== Pseudomonas aeruginosa dxr 1-deoxy-D-xylulose 5-phosphate reductoisomerase [Q9KGU6] ==

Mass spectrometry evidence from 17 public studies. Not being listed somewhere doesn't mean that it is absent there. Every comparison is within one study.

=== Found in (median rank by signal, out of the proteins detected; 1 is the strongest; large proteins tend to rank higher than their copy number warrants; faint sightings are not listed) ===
  cultured cells (Pseudomonas aeruginosa with Pseudomonas phage WCHPA-P1) — no. 1400 of 3400 (1 study)
  cultured cells (Pseudomonas aeruginosa with Pseudomonas phage phiKZ) — no. 1300 of 3000 (2 studies, 1100 to 1500)
  cultured cells — no. 1300 of 2800 (14 studies, middle half 1200 to 1600)
  intracellular in epithelial cells (Pseudomonas aeruginosa with Homo sapiens) — no. 2800 of 4200 (1 study)

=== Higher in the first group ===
  nutrient-replete growth vs 48 h nitrogen starvation, in Pseudomonas aeruginosa UCBPP-PA14 cells in MOPS minimal medium: 3.9× (n=4)

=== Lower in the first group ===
  6 h vs 1 h of growth, in Pseudomonas aeruginosa PA14 liquid cultures: 2.3× (n=4)
  10 h vs 1 h of growth, in Pseudomonas aeruginosa PA14 liquid cultures: 2.3× (n=4)